# Aedes aegypti 5568355 (glutathione transferase) [J9HHL7]

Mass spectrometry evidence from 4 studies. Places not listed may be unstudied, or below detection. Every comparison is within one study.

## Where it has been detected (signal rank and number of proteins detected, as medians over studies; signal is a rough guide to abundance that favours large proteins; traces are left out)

• embryo (Aedes aegypti with Wolbachia pipientis)  #18 of 1000 (1 study)
• Aag-2 cells  #150 of 1400 (1 study)
• larva  #150 of 860 (1 study)
• testis (Aedes aegypti with Wolbachia pipientis)  #300 of 2400 (1 study)
• Aag-2 cells (Aedes aegypti with Chikungunya virus)  #290 of 1300 (1 study)
• midgut  #680 of 2900 (1 study)

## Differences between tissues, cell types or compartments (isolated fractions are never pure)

• early embryo vs testis — Aedes aegypti — 3.7x higher (n=3)